Bos taurus A0A3Q1M6F2, Ig-like domain-containing protein

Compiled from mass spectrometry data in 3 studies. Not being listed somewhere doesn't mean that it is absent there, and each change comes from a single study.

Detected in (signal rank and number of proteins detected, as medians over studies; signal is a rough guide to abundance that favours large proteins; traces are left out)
longissimus thoracis muscle — rank 84 of 600 (1 study)
skeletal muscle — rank 64 of 220 (1 study)

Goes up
primary bovine myoblast lines derived from skeletal muscle and expanded in culture; conventional differentiation medium vs undifferentiated myoblasts in myoblast medium: 4.2-fold (n=2)